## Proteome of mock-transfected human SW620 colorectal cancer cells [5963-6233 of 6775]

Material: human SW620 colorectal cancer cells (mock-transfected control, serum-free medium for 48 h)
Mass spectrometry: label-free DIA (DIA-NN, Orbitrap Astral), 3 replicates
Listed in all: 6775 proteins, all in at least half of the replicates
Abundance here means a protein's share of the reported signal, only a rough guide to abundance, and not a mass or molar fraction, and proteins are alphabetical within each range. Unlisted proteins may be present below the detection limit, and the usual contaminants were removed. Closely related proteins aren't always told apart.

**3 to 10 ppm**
gene,description
ABCC3,ATP-binding cassette sub-family C member 3
ABLIM2,Actin-binding LIM protein 2
ABTB3,Ankyrin repeat- and BTB/POZ domain-containing protein 3
ADCY6,Adenylate cyclase type 6
AHR,Aryl hydrocarbon receptor
ALG14,UDP-N-acetylglucosamine transferase subunit ALG14
ALG6,"Dolichyl pyrophosphate Man9GlcNAc2 alpha-1,3-glucosyltransferase"
ALKBH7,"Alpha-ketoglutarate-dependent dioxygenase alkB homolog 7, mitochondrial"
ALKBH8,tRNA (carboxymethyluridine(34)-5-O)-methyltransferase ALKBH8
ANKRD39,Ankyrin repeat domain-containing protein 39
ANXA9,Annexin A9
AP3S2,AP-3 complex subunit sigma-2
AP5Z1,AP-5 complex subunit zeta-1
ARHGAP21,Rho GTPase-activating protein 21
ATG13,Autophagy-related protein 13
ATG4A,Cysteine protease ATG4A
AXIN1,Axin-1
BAP1,Ubiquitin carboxyl-terminal hydrolase BAP1
BCHE,Cholinesterase
BCOR,BCL-6 corepressor
BEND3,BEN domain-containing protein 3
BLTP3B,Bridge-like lipid transfer protein family member 3B
BRMS1,Breast cancer metastasis-suppressor 1
C1orf174,UPF0688 protein C1orf174
CAPN5,Calpain-5
CCNC,Cyclin-C
CCND1,G1/S-specific cyclin-D1
CCP110,Centriolar coiled-coil protein of 110 kDa
CD55,Complement decay-accelerating factor
CDAN1,Codanin-1
CDC42EP3,Cdc42 effector protein 3
CEP192,Centrosomal protein of 192 kDa
CEP350,Centrosome-associated protein 350
CEP44,Centrosomal protein of 44 kDa
CFAP410,Cilia- and flagella-associated protein 410
CHP1,Calcineurin B homologous protein 1
CHST11,Carbohydrate sulfotransferase 11
CISD3,"CDGSH iron-sulfur domain-containing protein 3, mitochondrial"
CKAP2L,Cytoskeleton-associated protein 2-like
CLASRP,CLK4-associating serine/arginine rich protein
CLDN3,Claudin-3
CLK1,Dual specificity protein kinase CLK1
CLMN,Calmin
COX18,"Cytochrome c oxidase assembly protein COX18, mitochondrial"
CPNE2,Copine-2
CREBBP,CREB-binding protein
CSPP1,Centrosome and spindle pole-associated protein 1
CTBS,Di-N-acetylchitobiase
CUEDC1,CUE domain-containing protein 1
DAAM1,Disheveled-associated activator of morphogenesis 1
DCBLD1,"Discoidin, CUB and LCCL domain-containing protein 1"
DDX60,Probable ATP-dependent RNA helicase DDX60
DENND4A,C-myc promoter-binding protein
DEPDC5,GATOR1 complex protein DEPDC5
DGKE,Diacylglycerol kinase epsilon
DGKZ,Diacylglycerol kinase zeta
DNAJA4,DnaJ homolog subfamily A member 4
DSC2,Desmocollin-2
EIF2AK3,Eukaryotic translation initiation factor 2-alpha kinase 3
ENKD1,Enkurin domain-containing protein 1
ENTPD6,Ectonucleoside triphosphate diphosphohydrolase 6
ENTR1,Endosome-associated-trafficking regulator 1
EPM2AIP1,EPM2A-interacting protein 1
EPS8L1,Epidermal growth factor receptor kinase substrate 8-like protein 1
FAM111A,Serine protease FAM111A
FAM204A,Protein FAM204A
FARP2,"FERM, ARHGEF and pleckstrin domain-containing protein 2"
FBXL20,F-box/LRR-repeat protein 20
FBXL4,F-box/LRR-repeat protein 4
FBXO17,F-box only protein 17
FBXO9,F-box only protein 9
FEM1B,Protein fem-1 homolog B
FGFR1OP2,FGFR1 oncogene partner 2
FIBCD1,Fibrinogen C domain-containing protein 1
FKBP7,Peptidyl-prolyl cis-trans isomerase FKBP7
FKRP,Ribitol 5-phosphate transferase FKRP
FMNL3,Formin-like protein 3
FN1,Fibronectin
FOXJ2,Forkhead box protein J2
FZR1,Fizzy-related protein homolog
GDE1,Glycerophosphodiester phosphodiesterase 1
GDPGP1,GDP-D-glucose phosphorylase 1
GGNBP2,Gametogenetin-binding protein 2
GLCE,D-glucuronyl C5-epimerase
GSE1,Genetic suppressor element 1
HOMER3,Homer protein homolog 3
HPS5,BLOC-2 complex member HPS5
IBTK,Inhibitor of Bruton tyrosine kinase
ICAM1,Intercellular adhesion molecule 1
IFT70B,Intraflagellar transport protein 70B
INPP5B,"Type II inositol 1,4,5-trisphosphate 5-phosphatase"
INPP5F,Phosphatidylinositide phosphatase SAC2
INSIG2,Insulin-induced gene 2 protein
JOSD1,Josephin-1
KAT6A,Histone acetyltransferase KAT6A
KAT7,Histone acetyltransferase KAT7
KBTBD2,Kelch repeat and BTB domain-containing protein 2
KCTD10,BTB/POZ domain-containing adapter for CUL3-mediated RhoA degradation protein 3
KDELR3,ER lumen protein-retaining receptor 3
KDM4A,Lysine-specific demethylase 4A
KIAA0753,Protein moonraker
KIRREL1,Kin of IRRE-like protein 1
KLC3,Kinesin light chain 3
KLF3,Krueppel-like factor 3
KLHL11,Kelch-like protein 11
LAGE3,EKC/KEOPS complex subunit LAGE3
LATS1,Serine/threonine-protein kinase LATS1
LDLRAP1,Low density lipoprotein receptor adapter protein 1
LENG8,Leukocyte receptor cluster member 8
LIN54,Protein lin-54 homolog
LRIG1,Leucine-rich repeats and immunoglobulin-like domains protein 1
LRP8,Low-density lipoprotein receptor-related protein 8
LRR1,Leucine-rich repeat protein 1
LY75,Lymphocyte antigen 75
LZTS2,Leucine zipper putative tumor suppressor 2
MAP2K6,Dual specificity mitogen-activated protein kinase kinase 6
MAP3K7,Mitogen-activated protein kinase kinase kinase 7
MARF1,Meiosis regulator and mRNA stability factor 1
MBD4,Methyl-CpG-binding domain protein 4
MBIP,MAP3K12-binding inhibitory protein 1
MCTP2,Multiple C2 and transmembrane domain-containing protein 2
MEF2D,Myocyte-specific enhancer factor 2D
MLLT6,Protein AF-17
MMACHC,Cyanocobalamin reductase / alkylcobalamin dealkylase
MNX1,Motor neuron and pancreas homeobox protein 1
MOCS2,Molybdopterin synthase catalytic subunit
MPP1,55 kDa erythrocyte membrane protein
MRPS24,Small ribosomal subunit protein uS3m
MRPS33,Small ribosomal subunit protein mS33
MSANTD4,Myb/SANT-like DNA-binding domain-containing protein 4
MSL3,MSL complex subunit 3
MTF2,Metal-response element-binding transcription factor 2
MTFR2,Mitochondrial fission regulator 2
MTHFR,Methylenetetrahydrofolate reductase (NADPH)
MTMR3,"Phosphatidylinositol-3,5-bisphosphate 3-phosphatase MTMR3"
MYO9A,Unconventional myosin-IXa
NAPB,Beta-soluble NSF attachment protein
NCOA1,Nuclear receptor coactivator 1
NCOA7,Nuclear receptor coactivator 7
NEK4,Serine/threonine-protein kinase Nek4
NEU3,Sialidase-3
NFX1,Transcriptional repressor NF-X1
NHEJ1,Non-homologous end-joining factor 1
NKIRAS1,NF-kappa-B inhibitor-interacting Ras-like protein 1
NUBPL,Iron-sulfur cluster transfer protein NUBPL
NUDT15,Nucleotide triphosphate diphosphatase NUDT15
ONECUT3/ONECUT2,One cut domain family member 3
P2RX4,P2X purinoceptor 4
P3H4,Endoplasmic reticulum protein SC65
PAFAH2,"Platelet-activating factor acetylhydrolase 2, cytoplasmic"
PANK3,Pantothenate kinase 3
PARP12,Protein mono-ADP-ribosyltransferase PARP12
PDE3B,"cGMP-inhibited 3',5'-cyclic phosphodiesterase 3B"
PDE4DIP,Myomegalin
PGAP4,GPI-N-acetylgalactosamine transferase PGAP4
PHF19,PHD finger protein 19
PHF20L1,PHD finger protein 20-like protein 1
PIGA,Phosphatidylinositol N-acetylglucosaminyltransferase subunit A
PIGG,"GPI ethanolamine phosphate transferase 2, catalytic subunit"
PIGW,Glucosaminyl-phosphatidylinositol-acyltransferase PIGW
PIK3C2B,Phosphatidylinositol 4-phosphate 3-kinase C2 domain-containing subunit beta
PIKFYVE,1-phosphatidylinositol 3-phosphate 5-kinase
PIP4P1,"Type 1 phosphatidylinositol 4,5-bisphosphate 4-phosphatase"
PLAUR,Urokinase plasminogen activator surface receptor
PLEKHG4,Puratrophin-1
PMS2,Mismatch repair endonuclease PMS2
POMGNT1,"Protein O-linked-mannose beta-1,2-N-acetylglucosaminyltransferase 1"
PPIP5K1,Inositol hexakisphosphate and diphosphoinositol-pentakisphosphate kinase 1
PPM1L,Protein phosphatase 1L
PRELID3B,PRELI domain containing protein 3B
PROSER1,Proline and serine-rich protein 1
PTOV1,Prostate tumor-overexpressed gene 1 protein
PTPRA,Receptor-type tyrosine-protein phosphatase alpha
PYROXD1,Pyridine nucleotide-disulfide oxidoreductase domain-containing protein 1
R3HCC1L,Coiled-coil domain-containing protein R3HCC1L
RAB3IL1,Guanine nucleotide exchange factor for Rab-3A
RAB4B,Ras-related protein Rab-4B
RAD17,Cell cycle checkpoint protein RAD17
RAD54L2,Helicase ARIP4
RC3H1,Roquin-1
RCCD1,RCC1 domain-containing protein 1
REXO1,RNA exonuclease 1 homolog
RHPN2,Rhophilin-2
RIGI,Antiviral innate immune response receptor RIG-I
RNF10,E3 ubiquitin-protein ligase RNF10
RPAP2,Putative RNA polymerase II subunit B1 CTD phosphatase RPAP2
RREB1,Ras-responsive element-binding protein 1
SAMD9,Sterile alpha motif domain-containing protein 9
SCAPER,S phase cyclin A-associated protein in the endoplasmic reticulum
SEL1L3,Protein sel-1 homolog 3
SEMA4B,Semaphorin-4B
SENP5,Sentrin-specific protease 5
SENP6,Sentrin-specific protease 6
SEPTIN10,Septin-10
SESTD1,SEC14 domain and spectrin repeat-containing protein 1
SH2B1,SH2B adapter protein 1
SH3PXD2A,SH3 and PX domain-containing protein 2A
SHB,SH2 domain-containing adapter protein B
SHROOM2,Protein Shroom2
SIN3B,Paired amphipathic helix protein Sin3b
SKA1,SKA complex subunit 1
SKA3,Spindle and kinetochore-associated protein 3
SLC12A9,Solute carrier family 12 member 9
SLC25A14,Brain mitochondrial carrier protein 1
SLC25A28,Mitoferrin-2
SLC30A6,Zinc transporter 6
SLC9A6,Sodium/hydrogen exchanger 6
SMYD4,Protein-lysine N-methyltransferase SMYD4
SOD1,Superoxide dismutase [Cu-Zn]
SORBS1,Sorbin and SH3 domain-containing protein 1
SPG11,Spatacsin
SPIRE1,Protein spire homolog 1
SPPL2B,Signal peptide peptidase-like 2B
SPRED1,"Sprouty-related, EVH1 domain-containing protein 1"
SQLE,Squalene monooxygenase
SRXN1,Sulfiredoxin-1
SSX2IP,Afadin- and alpha-actinin-binding protein
STBD1,Starch-binding domain-containing protein 1
STX10,Syntaxin-10
STYX,Serine/threonine/tyrosine-interacting protein
TAB2,TGF-beta-activated kinase 1 and MAP3K7-binding protein 2
TARS3,"Threonine--tRNA ligase 2, cytoplasmic"
TBC1D10A,TBC1 domain family member 10A
TBL1X,F-box-like/WD repeat-containing protein TBL1X
TDRKH,Tudor and KH domain-containing protein
TEDC1,Tubulin epsilon and delta complex protein 1
TFE3,Transcription factor E3
TIGAR,"Fructose-2,6-bisphosphatase TIGAR"
TLE5,TLE family member 5
TLN2,Talin-2
TMC7,Transmembrane channel-like protein 7
TMEM131L,Transmembrane protein 131-like
TMEM135,Transmembrane protein 135
TMEM168,Transmembrane protein 168
TMEM238,Transmembrane protein 238
TMEM65,Transmembrane protein 65
TMEM94,Transmembrane protein 94
TRAF6,TNF receptor-associated factor 6
TRAF7,E3 ubiquitin-protein ligase TRAF7
TRAFD1,TRAF-type zinc finger domain-containing protein 1
TRAPPC11,Trafficking protein particle complex subunit 11
TRIM16,Tripartite motif-containing protein 16
TRIM36,E3 ubiquitin-protein ligase TRIM36
TRMT2B,tRNA (uracil-5-)-methyltransferase homolog B
TSC22D2,TSC22 domain family protein 2
TSC22D4,TSC22 domain family protein 4
TUBGCP6,Gamma-tubulin complex component 6
TXNRD3,Thioredoxin reductase 3
UBE3B,Ubiquitin-protein ligase E3B
UBE3D,E3 ubiquitin-protein ligase E3D
UBQLN1,Ubiquilin-1
UNC13B,Protein unc-13 homolog B
USP40,Ubiquitin carboxyl-terminal hydrolase 40
VANGL1,Vang-like protein 1
VEZT,Vezatin
VRK2,Serine/threonine-protein kinase VRK2
WDR24,GATOR2 complex protein WDR24
WDR47,WD repeat-containing protein 47
WDR54,WD repeat-containing protein 54
WIPI1,WD repeat domain phosphoinositide-interacting protein 1
ZBTB44,Zinc finger and BTB domain-containing protein 44
ZC3HAV1L,Zinc finger CCCH-type antiviral protein 1-like
ZFP36L2,mRNA decay activator protein ZFP36L2
ZFYVE27,Protrudin
ZKSCAN1,Zinc finger protein with KRAB and SCAN domains 1
ZNF217,Zinc finger protein 217
ZNF451,E3 SUMO-protein ligase ZNF451
ZNF462,Zinc finger protein 462
ZNF511,Zinc finger protein 511
ZNF644,Zinc finger protein 644
ZNF93,Zinc finger protein 93